Interleukin enhancer-binding factor 3 (ilf3), Xenopus tropicalis

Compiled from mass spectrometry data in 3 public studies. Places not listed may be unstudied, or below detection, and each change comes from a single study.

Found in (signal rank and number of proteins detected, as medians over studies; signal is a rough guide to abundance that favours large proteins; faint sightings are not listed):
* embryo — #230 of 1900 (1 study)
* toe tip with claw — #250 of 2100 (1 study)
* toe tip — #300 of 2300 (1 study)
* back skin — #560 of 2100 (1 study)

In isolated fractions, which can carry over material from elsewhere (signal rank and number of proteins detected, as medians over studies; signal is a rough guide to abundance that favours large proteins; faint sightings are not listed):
* skin, stratum corneum — #220 of 1200 (1 study)

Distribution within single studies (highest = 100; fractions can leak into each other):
* toe tip with claw 100, toe tip 60, back skin 27

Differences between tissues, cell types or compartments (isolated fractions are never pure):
* clawless outer toe tips vs back skin [Xenopus tropicalis]: 2.1x higher (n=3)
* clawed inner toe tips vs back skin [Xenopus tropicalis]: 3.3x higher (n=3)